Title: BT_3743 (DUF5018 domain-containing protein), Bacteroides thetaiotaomicron [Q8A1C3]

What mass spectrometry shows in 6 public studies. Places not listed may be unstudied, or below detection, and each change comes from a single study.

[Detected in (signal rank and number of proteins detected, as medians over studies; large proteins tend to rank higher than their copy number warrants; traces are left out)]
cultured cells (Bacteroides thetaiotaomicron with Agathobacter rectalis) — no. 280 of 2000 (1 study)
cultured cells — no. 500 of 1900 (4 studies, 190 to 710)

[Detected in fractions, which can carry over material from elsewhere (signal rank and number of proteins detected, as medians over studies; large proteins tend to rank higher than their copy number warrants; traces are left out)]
cultured cells, outer membrane vesicles — no. 11 of 760 (1 study)
cultured cells, membranes — no. 83 of 3200 (1 study)

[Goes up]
whole cells of Bacteroides thetaiotaomicron VPI-5482; rokA (glucokinase) deletion vs wild type: 1.7× (n=5)

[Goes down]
Bacteroides thetaiotaomicron VPI-5482 cultures in minimal medium; egg-white protein vs glucose as sole carbon source: 1.7× (n=3)
Bacteroides thetaiotaomicron VPI-5482 cultures in minimal medium; mucin vs glucose as sole carbon source: 1.7× (n=3)
Bacteroides thetaiotaomicron VPI-5482 cultures in minimal medium; egg-white protein vs yeast protein as sole carbon source: 2.1× (n=4)
whole cells of Bacteroides thetaiotaomicron VPI-5482; ppGpp0 in rokA deletion vs rokA deletion alone: 1.6× (n=5)